== HERC3 – Probable E3 ubiquitin-protein ligase HERC3 in Homo sapiens [Q15034] ==

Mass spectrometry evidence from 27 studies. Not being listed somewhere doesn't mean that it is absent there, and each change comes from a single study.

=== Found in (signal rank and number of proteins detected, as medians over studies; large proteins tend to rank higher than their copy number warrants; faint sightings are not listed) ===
  sperm [rank 2500 of 6800 (2 studies, 1900 to 3100)]
  placenta barrier model [rank 3900 of 7000 (1 study)]
  blood neutrophils [rank 3500 of 5000 (1 study)]
  glioma stem cells [rank 4500 of 7000 (1 study)]
  LNCaP cells [rank 4700 of 7400 (2 studies, 3400 to 6000)]
  D283 Med cells [rank 5400 of 9600 (1 study)]
  Merkel cell carcinoma xenograft tumor (Homo sapiens with Mus musculus) [rank 6800 of 11000 (1 study)]

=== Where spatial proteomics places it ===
  cytosol [SGBS adipocytes, SGBS preadipocytes]

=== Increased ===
  gefitinib-resistant HCC827/GR vs parental HCC827 [human HCC827 lung adenocarcinoma cells]: quantified only in GR resistant (n=3)
  MLN4924 (2 µM, 24 h) vs DMSO [human HEK293T cells]: 1.7-fold (n=3)
  day 6 vs day 0 of neuronal differentiation [H9 human embryonic stem cells differentiating into induced neurons by NGN2 induction]: 1.4-fold (n=2)
  day 10 vs day 0 of neuronal differentiation [H9 human embryonic stem cells differentiating into induced neurons by NGN2 induction]: 1.6-fold (n=2)
  day 12 vs day 0 of neuronal differentiation [H9 human embryonic stem cells differentiating into induced neurons by NGN2 induction]: 1.6-fold (n=2)
  LNCaP prostate cancer cells vs benign RWPE-1 cells, both in MEM [human LNCaP prostate cancer cells vs human RWPE-1 benign prostate epithelial cells]: 3.4-fold (n=3)
  10 nM R1881 vs ethanol vehicle [human LNCaP cells grown in charcoal-stripped serum medium]: 4.5-fold (n=3)
  1 nM R1881 for 28 h vs DMSO [human VCaP prostate cancer cells after 2 days in hormone-deprived medium]: 2.4-fold (n=3)

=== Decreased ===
  CB039 (24 h) vs DMSO [human HCT-116 colon cancer cells]: quantified only in DMSO (n=4)
  CB093 (24 h) vs DMSO [human HCT-116 colon cancer cells]: 1.8-fold (n=4)
  DMAG-17 (3 days) vs untreated [proliferative early-passage human IMR90 lung fibroblasts]: quantified only in untreated (n=3)
  serum starvation (0.01% FBS, 1 day) vs complete medium [proliferative early-passage human IMR90 lung fibroblasts]: 2.1-fold (n=3)
  day 1 vs day 0 of neuronal differentiation [H9 human embryonic stem cells differentiating into induced neurons by NGN2 induction]: 1.9-fold (n=2)
  day 2 vs day 0 of neuronal differentiation [H9 human embryonic stem cells differentiating into induced neurons by NGN2 induction]: 1.4-fold (n=2)
  iPSC 201B7 vs parental dermal fibroblasts [human induced pluripotent stem cells 201B7 vs human dermal fibroblasts HDF1388 in culture]: 7.1-fold (n=3)
  H1N1 (MOI 5, 48 h) vs mock infection [human iPSC-derived (KOLF2.1J) neurons differentiated for 21 days]: 1.8-fold (n=3)
  compound T (48 h) vs DMSO [human LNCaP cells]: 3-fold (n=3)
  IFN-γ (48 h) vs no IFN-γ, both with negative control siRNA [human NCI-H1944 lung adenocarcinoma cells]: 1.4-fold (n=3)
  IFN-γ (48 h) vs no IFN-γ, both with PTP4A1 siRNA [human NCI-H1944 lung adenocarcinoma cells]: 1.3-fold (n=3)
  RMC-7977 (168 h) vs DMSO [human PANC-1 pancreatic cancer cells]: 1.7-fold (n=3)
  CTCF degradation by IAA (12 h) vs untreated [human SEM B-cell acute lymphoblastic leukemia cells carrying an auxin-inducible degron on CTCF]: 1.5-fold (n=3)
  CTCF degradation by IAA (24 h) vs untreated [human SEM B-cell acute lymphoblastic leukemia cells carrying an auxin-inducible degron on CTCF]: 1.7-fold (n=3)
  CTCF degradation by IAA (48 h) vs untreated [human SEM B-cell acute lymphoblastic leukemia cells carrying an auxin-inducible degron on CTCF]: 1.5-fold (n=3)

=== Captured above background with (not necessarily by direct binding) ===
  mature ISG15 bait vs eDHFR bait, both with interferon-α for 24 h [anti-FLAG Virotrap particle pull-downs from human HEK293T cells]: 5.5-fold (n=4)
  non-conjugatable ISG15 bait vs eDHFR bait, both with interferon-α for 24 h [anti-FLAG Virotrap particle pull-downs from human HEK293T cells]: 4.2-fold (n=4)
  ISG15 precursor bait vs eDHFR bait, both with interferon-α for 24 h [anti-FLAG Virotrap particle pull-downs from human HEK293T cells]: 4.3-fold (n=4)
  ubiquitin pull-down vs empty beads [Strep-Tactin pull-downs from human HEK293T cell lysate]: quantified only in ubiquitin (n=3)
  Strep-tagged ubiquitin pull-down vs empty beads [Strep-Tactin pull-downs from human HEK293T whole cell extract]: quantified only in Ub wild type (n=3)
  ubiquitin bait vs empty beads [affinity enrichments from human SH-SY5Y cell extracts]: quantified only in Ub (n=3)

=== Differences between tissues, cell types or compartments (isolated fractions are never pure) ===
  nucleus vs cytosol, resting cells [Homo sapiens CD4+ T cells]: 2.6-fold lower (n=3)
  membrane/organelle fraction vs cytosol, resting cells [Homo sapiens CD4+ T cells]: 1.8-fold lower (n=3)